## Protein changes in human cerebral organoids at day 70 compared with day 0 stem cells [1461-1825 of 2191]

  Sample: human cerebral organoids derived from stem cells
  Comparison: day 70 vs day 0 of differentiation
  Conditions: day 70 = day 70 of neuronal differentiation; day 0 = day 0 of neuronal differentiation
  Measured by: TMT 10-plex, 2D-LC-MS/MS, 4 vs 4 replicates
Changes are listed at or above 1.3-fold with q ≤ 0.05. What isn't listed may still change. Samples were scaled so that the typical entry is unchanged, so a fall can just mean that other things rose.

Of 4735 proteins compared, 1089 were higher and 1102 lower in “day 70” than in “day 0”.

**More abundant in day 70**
DYNC2H1: 1.6-fold, 3/3 agree; FTO: 1.6-fold, 4/4 agree; TOM1: 1.6-fold, 4/4 agree; CTSB: 1.6-fold, 4/4 agree; COPS6: 1.6-fold, 4/4 agree; ERGIC1: 1.6-fold, 4/4 agree; VTA1: 1.6-fold, 4/4 agree; STK39: 1.6-fold, 4/4 agree; PPP6R2: 1.6-fold, 4/4 agree; NSFL1C: 1.6-fold, 4/4 agree; BPNT1: 1.6-fold, 4/4 agree; COPS2: 1.6-fold, 4/4 agree; PSMD10: 1.6-fold, 4/4 agree; KIF1B: 1.6-fold, 3/3 agree; BTBD17: 1.6-fold, 4/4 agree; USP47: 1.6-fold, 4/4 agree; MOB3A: 1.6-fold, 3/3 agree; PPM1A: 1.6-fold, 3/3 agree.
SORD: 1.6-fold, 4/4 agree; OXSR1: 1.6-fold, 4/4 agree; RUSF1: 1.6-fold, 4/4 agree; NNT: 1.6-fold, 4/4 agree; PTPN23: 1.5-fold, 4/4 agree; MVD: 1.5-fold, 4/4 agree; PCIF1: 1.5-fold, 3/3 agree; STIP1: 1.5-fold, 4/4 agree; PTGFRN: 1.5-fold, 4/4 agree; AKR1B1: 1.5-fold, 4/4 agree; ARF1/ARF3: 1.5-fold, 4/4 agree; AP1B1: 1.5-fold, 4/4 agree; NBEA: 1.5-fold, 4/4 agree; BIN1: 1.5-fold, 4/4 agree; ACP2: 1.5-fold, 4/4 agree; PSMB1: 1.5-fold, 4/4 agree; MACROH2A2: 1.5-fold, 4/4 agree; EXOC1: 1.5-fold, 4/4 agree.
TM9SF1: 1.5-fold, 4/4 agree; MPC2: 1.5-fold, 4/4 agree; SLC25A4: 1.5-fold, 4/4 agree; PRXL2A: 1.5-fold, 4/4 agree; SH3GLB2: 1.5-fold, 4/4 agree; PPP1R9A: 1.5-fold, 2/2 agree; RDX: 1.5-fold, 4/4 agree; KLC4: 1.5-fold, 4/4 agree; MSN: 1.5-fold, 4/4 agree; CAMKV: 1.5-fold, 4/4 agree; CRELD1: 1.5-fold, 3/3 agree; ARF4: 1.5-fold, 4/4 agree; LDB1: 1.5-fold, 3/3 agree; HMGB1/HMGB1P1: 1.5-fold, 4/4 agree; LAMP2: 1.5-fold, 4/4 agree; LDHB: 1.5-fold, 4/4 agree; TM7SF2: 1.5-fold, 3/3 agree; HARS1: 1.5-fold, 4/4 agree.
DDR1: 1.5-fold, 4/4 agree; PFKL: 1.5-fold, 4/4 agree; CHCHD2/CHCHD2P9: 1.5-fold, 3/3 agree; MAPRE2: 1.5-fold, 4/4 agree; PLXNB2: 1.5-fold, 4/4 agree; HPRT1: 1.5-fold, 4/4 agree; TMLHE: 1.5-fold, 4/4 agree; CUTA: 1.5-fold, 4/4 agree; PAK2: 1.5-fold, 4/4 agree; MYO18A: 1.5-fold, 4/4 agree; B4GAT1: 1.5-fold, 2/2 agree; MSI2: 1.5-fold, 4/4 agree; UBTD2/UBTD1: 1.5-fold, 3/3 agree; NLGN2: 1.5-fold, 4/4 agree; SRI: 1.5-fold, 4/4 agree; NIT2: 1.5-fold, 4/4 agree; PMVK: 1.5-fold, 4/4 agree; TRIM3: 1.5-fold, 2/2 agree.
ST13/ST13P5/ST13P4: 1.5-fold, 4/4 agree; STARD3: 1.5-fold, 3/3 agree; RAB35: 1.5-fold, 4/4 agree; AP2S1: 1.5-fold, 4/4 agree; GALE: 1.5-fold, 4/4 agree; PDE6D: 1.5-fold, 4/4 agree; LYRM1: 1.5-fold, 3/3 agree; DCHS1: 1.5-fold, 3/3 agree; DRAP1: 1.5-fold, 2/2 agree; UBE2M: 1.5-fold, 4/4 agree; IMPA1: 1.5-fold, 4/4 agree; FUT8: 1.5-fold, 4/4 agree; DR1: 1.5-fold, 4/4 agree; RTL8C/RTL8A/RTL8B: 1.5-fold, 3/3 agree; FARP1: 1.5-fold, 4/4 agree; PIGM: 1.5-fold, 4/4 agree; MDH1: 1.5-fold, 4/4 agree; SPAG9: 1.5-fold, 4/4 agree.
IRF2BPL: 1.5-fold, 4/4 agree; RBSN: 1.5-fold, 4/4 agree; PRCP: 1.5-fold, 4/4 agree; ATP1A2: 1.5-fold, 4/4 agree; PDPK1/PDPK2P: 1.5-fold, 4/4 agree; NGLY1: 1.5-fold, 4/4 agree; RAB22A: 1.5-fold, 4/4 agree; CAP2: 1.5-fold, 4/4 agree; PDXK: 1.5-fold, 4/4 agree; PURA: 1.5-fold, 4/4 agree; SDHAF2: 1.5-fold, 3/3 agree; ALDOA: 1.5-fold, 4/4 agree; ALDH5A1: 1.5-fold, 4/4 agree; ABRAXAS2: 1.5-fold, 4/4 agree; NCK2: 1.5-fold, 4/4 agree; ATP6V1E1: 1.5-fold, 4/4 agree; RAB3D: 1.5-fold, 4/4 agree; C11orf68: 1.5-fold, 4/4 agree.
SSBP3/SSBP2/SSBP4: 1.5-fold, 2/2 agree; RHOA: 1.5-fold, 4/4 agree; GRIPAP1: 1.5-fold, 4/4 agree; RFX3/RFX2: 1.5-fold, 2/2 agree; CADM1: 1.5-fold, 4/4 agree; Mgu: 1.5-fold, 3/3 agree; DNM1L: 1.5-fold, 4/4 agree; VAC14: 1.5-fold, 4/4 agree; CAT: 1.5-fold, 4/4 agree; RAB10: 1.5-fold, 4/4 agree; SMAP1: 1.5-fold, 4/4 agree; SEC31A: 1.5-fold, 4/4 agree; ABR: 1.5-fold, 4/4 agree; GLO1: 1.5-fold, 4/4 agree; OSBPL2: 1.5-fold, 4/4 agree; PTGR1: 1.5-fold, 4/4 agree; ACOX1: 1.5-fold, 4/4 agree; MAP2K2: 1.5-fold, 4/4 agree.
CLGN: 1.5-fold, 4/4 agree; SFXN1: 1.5-fold, 4/4 agree; CSK: 1.5-fold, 4/4 agree; BCAP29: 1.5-fold, 2/2 agree; HSPA1B/HSPA1A: 1.5-fold, 4/4 agree; EXOC3: 1.5-fold, 4/4 agree; CALB1: 1.5-fold, 4/4 agree; PTPRF: 1.5-fold, 4/4 agree; LIN7A: 1.5-fold, 3/3 agree; UBLCP1: 1.5-fold, 4/4 agree; DCPS: 1.5-fold, 4/4 agree; NT5C: 1.5-fold, 3/3 agree; PTK2: 1.5-fold, 4/4 agree; PPIA: 1.5-fold, 4/4 agree; BNIP1: 1.5-fold, 4/4 agree; PHF20L1: 1.5-fold, 4/4 agree; ZC2HC1A: 1.5-fold, 4/4 agree; GOLGA3: 1.5-fold, 4/4 agree.
TTC5: 1.5-fold, 4/4 agree; CFAP20: 1.5-fold, 4/4 agree; LZTFL1: 1.5-fold, 4/4 agree; GNPDA1: 1.4-fold, 4/4 agree; MVK: 1.4-fold, 4/4 agree; AGL: 1.4-fold, 4/4 agree; BZW2: 1.4-fold, 4/4 agree; SORBS1: 1.4-fold, 4/4 agree; CHMP4B: 1.4-fold, 4/4 agree; VAT1L: 1.4-fold, 4/4 agree; TRIM2: 1.4-fold, 4/4 agree; WDR82: 1.4-fold, 4/4 agree; CUL3: 1.4-fold, 4/4 agree; SBDS: 1.4-fold, 4/4 agree; RCN1: 1.4-fold, 4/4 agree; DYNC1I2: 1.4-fold, 4/4 agree; ARPC4: 1.4-fold, 4/4 agree; CDC42: 1.4-fold, 4/4 agree.
GSS: 1.4-fold, 4/4 agree; CNP: 1.4-fold, 4/4 agree; ARHGEF7: 1.4-fold, 3/3 agree; NAPG: 1.4-fold, 4/4 agree; TMEM106B: 1.4-fold, 4/4 agree; TP53BP1: 1.4-fold, 4/4 agree; ACTC1/ACTG2/ACTA1/…: 1.4-fold, 4/4 agree; GNB2: 1.4-fold, 4/4 agree; CMAS: 1.4-fold, 4/4 agree; GMPR2: 1.4-fold, 4/4 agree; PTPA: 1.4-fold, 4/4 agree; DENR: 1.4-fold, 4/4 agree; WRNIP1: 1.4-fold, 4/4 agree; CCDC88A: 1.4-fold, 4/4 agree; DPP3: 1.4-fold, 4/4 agree; ATP6V0A1: 1.4-fold, 4/4 agree; CNDP2: 1.4-fold, 4/4 agree; POMGNT2: 1.4-fold, 3/3 agree.
CCT6A: 1.4-fold, 4/4 agree; CHD3: 1.4-fold, 4/4 agree; CLTC: 1.4-fold, 4/4 agree.

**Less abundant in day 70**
RBM4: 1.6-fold, 4/4 agree; POLR2H: 1.6-fold, 4/4 agree; GALNT1: 1.6-fold, 4/4 agree; H3C1/H3-4: 1.6-fold, 4/4 agree; BRF1: 1.6-fold, 4/4 agree; VCL: 1.6-fold, 4/4 agree; IQGAP1: 1.6-fold, 4/4 agree; MDC1: 1.6-fold, 4/4 agree; TPM3: 1.6-fold, 4/4 agree; CKMT1A: 1.5-fold, 4/4 agree; HSPA5: 1.5-fold, 4/4 agree; TST: 1.5-fold, 3/3 agree; HSD17B4: 1.5-fold, 4/4 agree; MEAF6: 1.5-fold, 3/3 agree; RPL10: 1.5-fold, 4/4 agree; NDUFA10: 1.5-fold, 4/4 agree; DNAJB6: 1.5-fold, 4/4 agree; SNU13: 1.5-fold, 4/4 agree; DHODH: 1.5-fold, 2/2 agree; PLCB3: 1.5-fold, 4/4 agree; MYL6: 1.5-fold, 4/4 agree; NUP54: 1.5-fold, 4/4 agree; PANK3/PANK2/PANK1: 1.5-fold, 3/3 agree; NDUFB1: 1.5-fold, 4/4 agree.
PELP1: 1.5-fold, 4/4 agree; POU2F1: 1.5-fold, 3/3 agree; DNAJC3: 1.5-fold, 4/4 agree; MLEC: 1.5-fold, 4/4 agree; CHCHD3: 1.5-fold, 4/4 agree; MTARC1: 1.5-fold, 2/2 agree; SRBD1: 1.5-fold, 3/3 agree; WDR33: 1.5-fold, 3/3 agree; RPS3: 1.5-fold, 4/4 agree; SLC25A6: 1.5-fold, 4/4 agree; PRDX1: 1.5-fold, 4/4 agree; CPVL: 1.5-fold, 4/4 agree; POLR2K: 1.5-fold, 2/2 agree; ALDH4A1: 1.5-fold, 4/4 agree; RPS7: 1.5-fold, 4/4 agree; SMARCA1: 1.5-fold, 4/4 agree; DARS2: 1.5-fold, 4/4 agree; ITPK1: 1.5-fold, 4/4 agree; ADPGK: 1.5-fold, 4/4 agree; DHRS4/DHRS4L1: 1.5-fold, 3/3 agree; MRPS25: 1.5-fold, 3/3 agree; ATL3: 1.5-fold, 4/4 agree; AIFM1: 1.5-fold, 4/4 agree; AAAS: 1.5-fold, 4/4 agree.
NUMB: 1.5-fold, 4/4 agree; GEMIN4: 1.5-fold, 4/4 agree; GLDC: 1.5-fold, 4/4 agree; AK2: 1.5-fold, 4/4 agree; APLP2: 1.5-fold, 4/4 agree; NUP188: 1.5-fold, 4/4 agree; PCNA: 1.5-fold, 4/4 agree; RPN2: 1.5-fold, 4/4 agree; RPS17: 1.5-fold, 4/4 agree; CALR: 1.5-fold, 4/4 agree; GTF3C1: 1.5-fold, 4/4 agree; INTS1: 1.5-fold, 4/4 agree; MTREX: 1.5-fold, 4/4 agree; FAM98A: 1.5-fold, 4/4 agree; PTBP3: 1.5-fold, 4/4 agree; NDUFS1: 1.5-fold, 4/4 agree; TIMM8A: 1.5-fold, 4/4 agree; MRPL27: 1.5-fold, 4/4 agree; GTF2I: 1.5-fold, 4/4 agree; NDC1: 1.5-fold, 4/4 agree; COL18A1: 1.5-fold, 4/4 agree; H1-2: 1.5-fold, 4/4 agree; BIRC6: 1.5-fold, 3/3 agree; NEU1: 1.5-fold, 3/3 agree.
PCM1: 1.5-fold, 4/4 agree; ABCC1: 1.5-fold, 4/4 agree; RPL10A: 1.5-fold, 4/4 agree; EXOSC8: 1.5-fold, 4/4 agree; ASNS: 1.5-fold, 4/4 agree; EMC7: 1.5-fold, 4/4 agree; SRSF3: 1.5-fold, 4/4 agree; DCUN1D5: 1.5-fold, 4/4 agree; NCL: 1.5-fold, 4/4 agree; RFC2: 1.5-fold, 4/4 agree; RPS10-NUDT3: 1.5-fold, 4/4 agree; DNAJA1: 1.5-fold, 4/4 agree; RARS2: 1.5-fold, 4/4 agree; SYNE1: 1.5-fold, 4/4 agree; MIOS: 1.5-fold, 3/3 agree; EIF6: 1.5-fold, 4/4 agree; FBXO2: 1.5-fold, 3/3 agree; TPM4: 1.5-fold, 4/4 agree; MRPS15: 1.5-fold, 4/4 agree; ARMT1: 1.5-fold, 4/4 agree; PNKP: 1.5-fold, 4/4 agree; GAR1: 1.5-fold, 4/4 agree; RPS15A: 1.5-fold, 4/4 agree; RSU1: 1.5-fold, 4/4 agree.
NDUFS7: 1.5-fold, 4/4 agree; CDC16: 1.5-fold, 4/4 agree; GFPT1: 1.5-fold, 4/4 agree; ABCF1: 1.5-fold, 4/4 agree; OCIAD1: 1.5-fold, 4/4 agree; TCEA1: 1.5-fold, 3/3 agree; WBP11: 1.5-fold, 4/4 agree; STT3A: 1.5-fold, 4/4 agree; CCNK: 1.5-fold, 4/4 agree; ACAD10: 1.5-fold, 3/3 agree; HDLBP: 1.5-fold, 4/4 agree; PYCR2: 1.5-fold, 4/4 agree; UQCRC2: 1.5-fold, 4/4 agree; LEMD3: 1.5-fold, 4/4 agree; PDIA4: 1.5-fold, 4/4 agree; MFAP1: 1.5-fold, 4/4 agree; BTAF1: 1.5-fold, 3/3 agree; SSRP1: 1.5-fold, 4/4 agree; RECQL: 1.5-fold, 4/4 agree; KIF4A/KIF4B: 1.5-fold, 3/3 agree; HADHB: 1.5-fold, 4/4 agree; NDUFV1: 1.5-fold, 4/4 agree; ARL2: 1.5-fold, 4/4 agree; YY2/YY1: 1.5-fold, 4/4 agree.
NRDC: 1.5-fold, 4/4 agree; UQCRFS1/UQCRFS1P1: 1.5-fold, 4/4 agree; FKBP8: 1.5-fold, 4/4 agree; ACOT1/ACOT2: 1.5-fold, 3/3 agree; NUDCD1: 1.5-fold, 4/4 agree; TRMT112: 1.5-fold, 4/4 agree; SMARCB1: 1.5-fold, 4/4 agree; PXN: 1.5-fold, 3/3 agree; NEK9: 1.5-fold, 4/4 agree; GCN1: 1.5-fold, 4/4 agree; LRWD1: 1.5-fold, 4/4 agree; NDUFA8: 1.5-fold, 4/4 agree; EHMT1: 1.4-fold, 4/4 agree; ACSS3: 1.4-fold, 3/3 agree; NFS1: 1.4-fold, 4/4 agree; RPLP0/RPLP0P6: 1.4-fold, 4/4 agree; AUH: 1.4-fold, 4/4 agree; PFN1: 1.4-fold, 4/4 agree; UQCRH/UQCRHL: 1.4-fold, 4/4 agree; NDUFB7: 1.4-fold, 4/4 agree; LRRC59: 1.4-fold, 4/4 agree; LARP4B: 1.4-fold, 3/3 agree; NDUFA5: 1.4-fold, 4/4 agree; RPS4X: 1.4-fold, 4/4 agree.
LARP1: 1.4-fold, 4/4 agree; HNRNPA1/HNRNPA1L2/HNRNPA1L3: 1.4-fold, 4/4 agree; CPSF1: 1.4-fold, 4/4 agree; MAP2K7: 1.4-fold, 3/3 agree; LAS1L: 1.4-fold, 4/4 agree; YTHDF2: 1.4-fold, 4/4 agree; CDC34: 1.4-fold, 4/4 agree; DUSP23: 1.4-fold, 3/3 agree; TSFM: 1.4-fold, 4/4 agree; SETDB1: 1.4-fold, 4/4 agree; RAD50: 1.4-fold, 4/4 agree; NCLN: 1.4-fold, 4/4 agree; DPY30: 1.4-fold, 4/4 agree; PRDX3: 1.4-fold, 4/4 agree; IPO11: 1.4-fold, 4/4 agree; NDUFB11: 1.4-fold, 4/4 agree; HNRNPA2B1: 1.4-fold, 4/4 agree; BPTF: 1.4-fold, 4/4 agree; RPP30: 1.4-fold, 4/4 agree; MRPS2: 1.4-fold, 4/4 agree; SUPV3L1: 1.4-fold, 4/4 agree; LONP1: 1.4-fold, 4/4 agree; TMEM33: 1.4-fold, 4/4 agree; TRA2A: 1.4-fold, 4/4 agree.
METTL13: 1.4-fold, 4/4 agree; RBBP7: 1.4-fold, 4/4 agree; PLOD1: 1.4-fold, 4/4 agree; TMA16: 1.4-fold, 4/4 agree; HNRNPL: 1.4-fold, 4/4 agree; FXR1: 1.4-fold, 4/4 agree; RPS5: 1.4-fold, 4/4 agree; RPSA: 1.4-fold, 4/4 agree; SF3B4: 1.4-fold, 4/4 agree; NDUFV2: 1.4-fold, 4/4 agree; CLPTM1: 1.4-fold, 4/4 agree; DHTKD1: 1.4-fold, 4/4 agree; UBE4B: 1.4-fold, 4/4 agree; PHGDH: 1.4-fold, 4/4 agree.